Arabidopsis thaliana At3g60980, Pentatricopeptide repeat-containing protein At3g60980, mitochondrial

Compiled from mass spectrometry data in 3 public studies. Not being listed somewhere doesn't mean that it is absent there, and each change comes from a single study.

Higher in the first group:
leaves of mature rosette of Arabidopsis thaliana; ciaf1-1 mutant vs wild type Col-0: 1.4x (n=2)
8-day-old dark-grown seedlings of Arabidopsis thaliana; lon1-1 mutant vs wild type Col-0: 5.8x (n=3)

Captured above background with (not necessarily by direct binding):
anti-HA pull-downs from mitochondria purified from Arabidopsis thaliana; mtIF3-HA pull-down vs wild-type control pull-down: 14x (n=2)